argH – Argininosuccinate lyase, Bordetella pertussis

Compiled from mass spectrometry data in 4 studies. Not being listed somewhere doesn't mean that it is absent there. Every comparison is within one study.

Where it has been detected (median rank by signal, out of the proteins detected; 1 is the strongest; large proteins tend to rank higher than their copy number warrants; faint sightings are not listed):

- cultured cells	rank 380 of 1500 (4 studies, 240 to 890)

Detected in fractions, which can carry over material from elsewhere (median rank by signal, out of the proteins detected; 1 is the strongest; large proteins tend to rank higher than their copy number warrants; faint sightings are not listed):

- cultured cells, culture medium	rank 170 of 710 (1 study)

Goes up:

- Bordetella pertussis Tohama I cultured in Steiner-Scholte medium | hfq deletion vs wild type, both in iron-depleted medium | 1.6-fold (n=4)
- Bordetella pertussis Tohama I cultured in Steiner-Scholte medium | iron-depleted vs iron-replete medium, hfq mutant | 1.9-fold (n=4)